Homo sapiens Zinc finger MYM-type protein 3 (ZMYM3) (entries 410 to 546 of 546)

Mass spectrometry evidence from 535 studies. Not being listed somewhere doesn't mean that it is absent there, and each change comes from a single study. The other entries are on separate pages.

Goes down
- heat shock (0 h recovery) vs mock shock — NP-40-soluble proteins of human K562 cells — 1.8-fold (n=3)
- heat shock (1 h recovery) vs mock shock — NP-40-soluble proteins of human K562 cells — 1.8-fold (n=3)
- heat shock (2 h recovery) vs mock shock — NP-40-soluble proteins of human K562 cells — 1.7-fold (n=3)
- 10-fold excess cysteine vs complete medium (24 h) — human K562 cells — 1.6-fold (n=4)
- STARD7 shRNA knockdown vs control shRNA — human MCF7 breast cancer cells — 1.6-fold (n=3)
- palbociclib (7 days) vs DMSO, in serum-containing medium — human MDA-MB-231 breast cancer cells — 1.6-fold (n=2)
- palbociclib (7 days) vs DMSO, serum-free medium for the last 24 h — human MDA-MB-231 breast cancer cells — 1.7-fold (n=3)
- TR-57 (150 nM, 48 h) vs DMSO vehicle — human MDA-MB-231 triple-negative breast cancer cells — 2-fold (n=11)
- radioresistant vs parental (radiosensitive) — human MDA-MB-231 triple-negative breast cancer cells — 1.7-fold (n=3)
- doxycycline-induced CTTN knockdown vs uninduced — Mel-167 circulating melanoma tumor cell line with doxycycline-inducible CTTN shRNA — 1.5-fold (n=3)
- doxycycline-induced CDS2 knockout vs DMSO vehicle — human OMM2.5 uveal melanoma cells expressing Cas9 with a doxycycline-inducible CDS2 sgRNA — 1.4-fold (n=3)
- wheldone (1 µM, 24 h) vs DMSO — human OV231 ovarian cancer cells — 1.5-fold (n=3)
- wheldone (1 µM, 24 h) vs DMSO — human OVCAR3 ovarian cancer cells — 1.7-fold (n=3)
- 5 uM brequinar (7 days) vs DMSO — human PaTu-8902 pancreatic cancer cells — 1.4-fold (n=3)
- compound T (48 h) vs DMSO — human PC3 cells — 2.4-fold (n=3)
- day 8 vs day 0 of neuronal induction, 2D culture — human ReNcell neural stem cells differentiated into neurons — 1.3-fold (n=2)
- day 18 vs day 0 of neuronal induction, 2D culture — human ReNcell neural stem cells differentiated into neurons — 1.8-fold (n=2)
- palbociclib 6 days vs 2 days — human RPE1 cells arrested in G1 with palbociclib — 1.4-fold (n=3)
- 10 µM TBBPA vs DMSO (8 days) — in vitro differentiated human SGBS adipocytes — 2.4-fold (n=4)
- 10 µM TCBPA vs DMSO (8 days) — in vitro differentiated human SGBS adipocytes — 1.8-fold (n=4)
- retinoic acid (7 days) vs vehicle — human SH-SY5Y neuroblastoma cells — quantified only in vehicle 7 d (n=3)
- differentiation for 10 days vs undifferentiated, wild type — human SH-SY5Y neuroblastoma cells — 2.4-fold (n=3)
- acidic pH 6.4 vs pH 7.4, both in hypoxia — human SW1222 colorectal cancer cells — 2-fold (n=3)
- day 60 vs day 40 — intact dorsal forebrain-enriched telencephalic organoids grown from human H9 embryonic stem cells — 1.3-fold (n=3)
- PMA-differentiated M0 macrophages vs undifferentiated THP-1 monocytes — PMA-differentiated human THP-1 macrophages vs human THP-1 cells — 1.8-fold (n=3)
- temozolomide for 6 days vs untreated — human U251 glioblastoma cells under continuous temozolomide treatment — 1.8-fold (n=5)
- Nutlin-3a (24 h) vs DMSO, in parental cells — human U2OS osteosarcoma cells — 1.6-fold (n=10)
- CPSF6 knockdown vs non-silencing control, both at 39 °C — human U-2 OS osteosarcoma cells — 1.5-fold (n=4)
- 100 mM ethanol for 48 h vs untreated — human VL-17A cells (HepG2 derivative overexpressing alcohol dehydrogenase and CYP2E1) — 1.8-fold (n=5)
- aging vs control — human WI-38 fibroblast cells — 2.2-fold

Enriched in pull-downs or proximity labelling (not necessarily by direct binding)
- V5-CT45 pull-down vs V5 alone — anti-V5 pull-downs from human COV318 ovarian cancer cells — quantified only in COV318 V5-CT45 (n=3)
- APEX2-ILK induced vs not induced — streptavidin pull-downs of BN2-labeled proteins from human cells with doxycycline-inducible APEX2-ILK — 2.1-fold (n=3)
- TurboID-PARP7 pull-down vs parental cells without TurboID — streptavidin pull-downs of biotinylated proteins from human HAP1 cells — 13-fold (n=3)
- HDAC1-FLAG pull-down vs control pull-down — anti-FLAG pull-downs from human HAP1 cells — 690-fold (n=3)
- SRBD1-HA pull-down vs parental cells without HA tag — anti-HA pull-downs from formaldehyde-crosslinked human HAP1 cells — quantified only in SRBD1-HA bait (n=4)
- EYA4-APEX vs cytosolic APEX — APEX proximity-labelling streptavidin pull-downs from human HEK293 cells expressing mu-opioid receptor — 5.3-fold (n=3)
- wild-type GCase pull-down vs empty vector control — anti-FLAG pull-downs from human Flp-In T-REx HEK293 cells inducibly expressing V5-FLAG-tagged GCase or empty vector — 8.4-fold (n=2)
- E326K GCase pull-down vs empty vector control — anti-FLAG pull-downs from human Flp-In T-REx HEK293 cells inducibly expressing V5-FLAG-tagged GCase or empty vector — 8.7-fold (n=2)
- L444P GCase pull-down vs empty vector control — anti-FLAG pull-downs from human Flp-In T-REx HEK293 cells inducibly expressing V5-FLAG-tagged GCase or empty vector — 6.8-fold (n=2)
- EHMT2-BirA*Flag pull-down vs BirA*Flag alone — streptavidin pull-downs from human HEK293 cells — quantified only in EHMT2 BioID (n=3)
- anti-CCT3 IP vs mock IgG IP, nuclear fraction — pull-downs from the nuclear fraction of DSP-crosslinked human HEK293-F cells — quantified only in nucleus CCT3 (n=4)
- BirA*-LSD1 pull-down vs BirA*-NLS — streptavidin pull-downs from human HEK293T cells transiently expressing BirA* fusion proteins — 3.7-fold (n=3)
- HDAC1-BirA* pull-down vs BirA*-NLS — streptavidin pull-downs from human HEK293T cells transiently expressing BirA* fusion proteins — 6.3-fold (n=3)
- BirA*-CoREST1 pull-down vs BirA*-NLS — streptavidin pull-downs from human HEK293T cells transiently expressing BirA* fusion proteins — 13-fold (n=3)
- ZBTB11-GFP pull-down vs GFP alone — anti-GFP chromatin pull-downs from human HEK293T cells with doxycycline-induced GFP-tagged protein — quantified only in ZBTB11-GFP (n=2)
- ZBTB7A-GFP pull-down vs GFP alone — anti-GFP chromatin pull-downs from human HEK293T cells with doxycycline-induced GFP-tagged protein — quantified only in ZBTB7A-GFP (n=2)
- GFP-TRIB3 pull-down vs GFP alone — anti-GFP pull-downs from human HEK293T cells transiently expressing GFP-fusion proteins — 7.6-fold (n=3)
- GFP-TRIB3 N-terminal deletion pull-down vs GFP alone — anti-GFP pull-downs from human HEK293T cells transiently expressing GFP-fusion proteins — 5.6-fold (n=3)
- GFP-TRIB3 C-terminal deletion pull-down vs GFP alone — anti-GFP pull-downs from human HEK293T cells transiently expressing GFP-fusion proteins — 8.9-fold (n=3)
- MAFG miniTurbo pull-down (DMSO) vs NLS-miniTurbo control — streptavidin pull-downs of biotinylated proteins from human HEK293T cells expressing miniTurbo fusions — 9.8-fold (n=2)
- ZNF746 miniTurbo pull-down (DMSO) vs NLS-miniTurbo control — streptavidin pull-downs of biotinylated proteins from human HEK293T cells expressing miniTurbo fusions — quantified only in ZNF746 DMSO (n=3)
- VPS72 antibody IP vs GFP antibody IP — native mononucleosome chromatin immunoprecipitates from human HEK293T cells — 4.9-fold (n=2)
- MBD3-3xFLAG pull-down vs untagged control pull-down — anti-FLAG pull-downs from nuclear extract of human induced pluripotent stem cells — 2.9-fold (n=3)
- EV RNA-tagged pull-down vs control, 1 h co-incubation — RNA-binding protein pull-downs from human Jurkat T cells co-incubated with EVs from RBE cells — 2.2-fold (n=3)
- MYB ChIP vs IgG ChIP, both DMSO-treated — ChIP pull-downs of crosslinked chromatin from human Jurkat cells — 4.4-fold (n=4)
- MYB ChIP vs IgG ChIP, both dTAG-treated — ChIP pull-downs of crosslinked chromatin from human Jurkat cells — quantified only in dTAG MYB (n=4)
- GFP-LSD1 pull-down vs control pull-down — anti-GFP pull-downs from nuclear extracts of human K562 cells — 120-fold (n=3)
- H3K9me3-targeted ProtA-Turbo vs IgG-targeted control — streptavidin pull-downs after antibody-targeted ProtA-Turbo biotinylation in human MCF7 cells — 3-fold (n=3)
- TRIM24 pull-down vs IgG — RIME pull-downs from human MCF-7 cells — quantified only in MCF-7 TRIM24 (n=4)
- C/EBPα p30-BirA vs BirA alone — neutravidin pull-downs of biotinylated proteins from human NB4 cells expressing BirA ligase — 3.4-fold (n=4)
- V5-CT45 pull-down vs V5 alone — anti-V5 pull-downs from human OVCAR5 ovarian cancer cells — quantified only in OVCAR5 V5-CT45 (n=3)
- CDK11 pull-down vs rabbit IgG, OTS964-treated cells — pull-downs from nuclear and chromatin lysates of human THP-1 cells — quantified only in CDK11 OTS964 (n=3)
- XPC-GFP pull-down vs GFP-NLS pull-down, both UV-C irradiated — anti-GFP pull-downs from human U2OS (FRT) XPC-knockout cells expressing GFP-tagged proteins — 33-fold (n=4)
- GFP-PARP2 pull-down vs GFP alone, both UV-C irradiated — anti-GFP pull-downs from human U2OS (FRT) cells expressing GFP-tagged proteins — quantified only in PARP2, UV (n=4)
- YFP-PML pull-down vs wild-type control pull-down, both untreated — anti-GFP nanobody pull-downs from nuclear extracts of human U2OS cells — 3.4-fold (n=4)
- anti-SUMO2/3 IP vs control IgG IP, in wild-type cells — immunoprecipitates from human U2OS cells — quantified only in WT SUMO2/3 IP (n=3)
- anti-SUMO2/3 IP vs control IgG IP, in SENP3 knockout cells — immunoprecipitates from human U2OS cells — quantified only in KO SUMO2/3 IP (n=3)
- TurboID-Δ133p53β pull-down vs TurboID alone — streptavidin pull-downs from human U2OS Flp-In T-REx cells expressing TurboID fusions, induced with tetracycline for 24 h — 2-fold (n=3)
- H3K9me3-targeted ProtA-Turbo vs IgG-targeted control — streptavidin pull-downs after antibody-targeted ProtA-Turbo biotinylation in human U937 cells — 8.4-fold (n=3)
- SUMO2/3 pull-down vs IgG control pull-down, vehicle-treated — RIME chromatin pull-downs from human VCaP cells — quantified only in SUMO DMSO vehicle (n=3)
- ZNF436-TurboID pull-down vs GFP control pull-down, both with biotin — streptavidin pull-downs from human embryonic stem cell-derived ventricular cardiomyocytes — 3.9-fold (n=2)

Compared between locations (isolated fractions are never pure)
- blood outgrowth endothelial cells vs umbilical vein endothelial cells, both untreated — Homo sapiens — 1.9-fold lower (n=3)
- nucleus vs cytosol, resting cells — Homo sapiens CD4+ T cells — 4.7-fold higher (n=3)
- fibroblasts vs iPSCs — Homo sapiens — 2.2-fold lower (n=3)
- foreskin fibroblasts vs H9 embryonic stem cells — Homo sapiens — 1.3-fold lower (n=3)
- foreskin fibroblasts vs HS980 embryonic stem cells — Homo sapiens — 2-fold lower (n=3)
- microsomes vs cell lysate — human HEK293T cells expressing cleavable epitope-tagged SEC61b — 1.9-fold lower (n=3)
- HT-29 cells vs iPSCs — Homo sapiens — 2.1-fold lower (n=3)
- hiPS cells vs HEK293 cells, both carrying inducible KRAB-dCas9 — Homo sapiens — 2.4-fold higher (n=3)
- nucleus vs whole cell input — human neural stem cells — 2.7-fold higher (n=4)
- nucleus vs cytosol — human neural stem cells — 3.8-fold higher (n=4)
- RKO cells vs iPSCs — Homo sapiens — 3.1-fold lower (n=3)
- RS4;11 B-ALL cells vs EBV B lymphoblastoid cells — Homo sapiens cell surface — 2.2-fold higher (n=3)

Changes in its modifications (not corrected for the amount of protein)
- K1078 acetylation (Q14202): HDAC3 knockout with catalytically inactive HDAC3 vs wild type — human HAP1 cells — 1.7-fold higher (n=3)
- K1273 acetylation (Q14202): HDAC3 knockout with catalytically inactive HDAC3 vs wild type — human HAP1 cells — 1.8-fold higher (n=3)
- K233 acetylation (Q14202): HDAC3 knockout with catalytically inactive HDAC3 vs wild type — human HAP1 cells — 1.9-fold higher (n=3)
- K308 acetylation (Q14202): HDAC3 knockout with catalytically inactive HDAC3 vs wild type — human HAP1 cells — 1.4-fold higher (n=3)
- K357 acetylation (Q14202): MS-275 (3 µM, 24 h) vs untreated — human HAP1 cells — 1.4-fold lower (n=3)
- K357 acetylation (Q14202): HDAC3 knockout with catalytically inactive HDAC3 vs wild type — human HAP1 cells — 1.6-fold higher (n=3)
- K439 acetylation (Q14202): HDAC3 knockout with catalytically inactive HDAC3 vs wild type — human HAP1 cells — 1.6-fold higher (n=3)
- K447 acetylation (Q14202): MS-275 (3 µM, 24 h) vs untreated — human HAP1 cells — 1.3-fold lower (n=3)
- K489 acetylation (Q14202): HDAC3 knockout with catalytically inactive HDAC3 vs wild type — human HAP1 cells — 1.6-fold higher (n=3)
- K533 acetylation (Q14202): HDAC3 knockout with catalytically inactive HDAC3 vs wild type — human HAP1 cells — 1.6-fold higher (n=3)
- K561 acetylation (Q14202): HDAC3 knockout with catalytically inactive HDAC3 vs wild type — human HAP1 cells — 1.5-fold higher (n=3)
- K577 acetylation (Q14202): HDAC3 knockout with catalytically inactive HDAC3 vs wild type — human HAP1 cells — 1.7-fold higher (n=3)
- K624 acetylation (Q14202): HDAC3 knockout with catalytically inactive HDAC3 vs wild type — human HAP1 cells — 1.4-fold higher (n=3)
- K640 acetylation (Q14202): HDAC3 knockout with catalytically inactive HDAC3 vs wild type — human HAP1 cells — 1.5-fold higher (n=3)
- K804 acetylation (Q14202): HDAC3 knockout with catalytically inactive HDAC3 vs wild type — human HAP1 cells — 2-fold higher (n=3)
- K847 acetylation (Q14202): HDAC3 knockout with catalytically inactive HDAC3 vs wild type — human HAP1 cells — 2.2-fold higher (n=3)
- S1045 phosphorylation (Q14202): 10% serum (10 min) vs untreated — human DLD-1 cells — 47-fold higher (n=4)
- S1045 phosphorylation (Q14202): 10% serum (10 min) vs untreated — human ML-1 cells — 6.6-fold higher (n=4)
- S1047 phosphorylation (Q14202): 30 min anti-IgM stimulation vs unstimulated, both with DMSO solvent — human BL-2 Burkitt lymphoma cells — 1.3-fold higher (n=2)
- S1047 phosphorylation (Q14202): 10% serum (10 min) vs untreated — human DLD-1 cells — 17-fold higher (n=4)
- S1049 phosphorylation (Q14202): copanlisib plus subasumstat (24 h) vs vehicle control (24 h) — human pancreatic ductal adenocarcinoma cells — 1.8-fold higher (n=3)
- S172 phosphorylation (Q14202): CT45 siRNA vs control siRNA, carboplatin — human 59M ovarian cancer cells — 2.2-fold higher (n=4)
- S172 phosphorylation (Q14202): 10% serum (10 min) vs untreated — human MIA PaCa-2 cells — 23-fold lower (n=4)
- S172 phosphorylation (Q14202): additional 10% serum (10 min) vs untreated — human SU-DHL-4 cells — 8.4-fold higher (n=4)
- S186 phosphorylation (Q14202): CT45 siRNA vs control siRNA, untreated — human 59M ovarian cancer cells — 1.8-fold higher (n=4)
- S214 phosphorylation (Q14202): cisplatin for 24 h vs untreated, V5-CT45 cells — human OVCAR5 ovarian cancer cells — 2.1-fold lower (n=4)
- S214 phosphorylation (Q14202): 4 days vs 0 min of differentiation — human pluripotent stem cells differentiating into cerebral organoids — 1.5-fold higher (n=4)
- S263 and/or S267 phosphorylation (Q14202): 2 µM rosiglitazone vs solvent control — differentiated human SGBS adipocytes at day 12 — 5.1-fold higher (n=4)
- S263 and/or S267 phosphorylation (Q14202): differentiated adipocytes (solvent) vs preadipocytes — differentiated human SGBS adipocytes at day 12 vs human SGBS preadipocytes — 2.2-fold lower (n=4)
- S464 phosphorylation (Q14202): 30 min anti-IgM stimulation vs unstimulated, both with DMSO solvent — human BL-2 Burkitt lymphoma cells — 2-fold higher (n=2)
- S464 phosphorylation (Q14202): CRP-XL (10 µg/ml, 5 min) vs resting — washed blood platelets from healthy adult volunteers — 1.5-fold lower (n=5)
- S464 phosphorylation (Q14202): activation for 6 h vs unstimulated — human Jurkat T cells — 3.3-fold higher (n=3)
- S464 phosphorylation (Q14202): activation for 18 h vs unstimulated — human Jurkat T cells — 3.5-fold higher (n=3)
- S464 phosphorylation (Q14202): copanlisib (24 h) vs vehicle control (24 h) — human pancreatic ductal adenocarcinoma cells — 1.8-fold higher (n=3)
- S464 phosphorylation (Q14202): DYRK1B-SFB overexpression (doxycycline, 36 h) vs DYRK1B control line — human RPE1 epithelial cells — 1.4-fold lower (n=2)
- S51 phosphorylation (Q14202): 10% serum (10 min) vs untreated — human cardiac myocytes (HCM) in culture — 57-fold lower (n=4)
- S51 phosphorylation (Q14202): MRTX1257 (24 h) vs DMSO — human NCI-H358 lung cancer cells — 1.5-fold higher (n=4)
- S51 phosphorylation (Q14202): MRTX1257 (72 h) vs DMSO — human SW837 colorectal cancer cells — 1.4-fold higher (n=4)
- S774 phosphorylation (Q14202): LB-100 (4 µM, 12 h) vs untreated — human SW-480 colorectal adenocarcinoma cells — 1.8-fold lower (n=4)
- S957 phosphorylation (Q14202): 10 µM ALGERNON (72 h) vs untreated — human U251 glioblastoma cells — 2.6-fold lower (n=4)
- S960 phosphorylation (Q14202): 10 µM ALGERNON (72 h) vs untreated — human U251 glioblastoma cells — 2.3-fold lower (n=4)
- T795 phosphorylation (Q14202): copanlisib plus subasumstat (24 h) vs vehicle control (24 h) — human pancreatic ductal adenocarcinoma cells — 1.5-fold lower (n=3)
- T817 phosphorylation (Q14202): DYRK1B-SFB overexpression (doxycycline, 36 h) vs DYRK1B control line — human RPE1 epithelial cells — 1.6-fold higher (n=2)
- T817 phosphorylation (Q14202): DYRK1A(WT)-SFB overexpression vs parental — human RPE-1 retinal pigment epithelial cells — 2.1-fold higher (n=4)
- T817 phosphorylation (Q14202): kinase-dead DYRK1A(K188R)-SFB vs wild-type DYRK1A-SFB overexpression — human RPE-1 retinal pigment epithelial cells — 2.5-fold lower (n=4)
- T817 phosphorylation (Q14202): SCF (30 min) vs untreated — human skin-derived mast cells cultured from skin — 2.1-fold lower (n=3)
- T817 phosphorylation (Q14202): SCF (30 min) vs untreated — human skin-derived mast cells cultured from foreskin tissue — 2.1-fold lower (n=3)
- T826 phosphorylation (Q14202): MRTX1257 (24 h) vs DMSO — human NCI-H358 lung cancer cells — 1.7-fold lower (n=4)
- T826 phosphorylation (Q14202): DYRK1A(WT)-SFB overexpression vs parental — human RPE-1 retinal pigment epithelial cells — 1.8-fold lower (n=4)
- T826 phosphorylation (Q14202): kinase-dead DYRK1A(K188R)-SFB vs wild-type DYRK1A-SFB overexpression — human RPE-1 retinal pigment epithelial cells — 1.9-fold higher (n=4)
- T826 phosphorylation (Q14202): 4 days vs 0 min of differentiation — human pluripotent stem cells differentiating into cerebral organoids — 1.5-fold lower (n=4)
- T826 phosphorylation (Q14202): 8 days vs 0 min of differentiation — human pluripotent stem cells differentiating into cerebral organoids — 1.6-fold lower (n=4)
- T826 phosphorylation (Q14202): LB-100 (4 µM, 12 h) vs untreated — human SW-480 colorectal adenocarcinoma cells — quantified only in untreated (n=4)
- T826 phosphorylation (Q14202): MRTX1257 (24 h) vs DMSO — human SW837 colorectal cancer cells — 1.4-fold lower (n=4)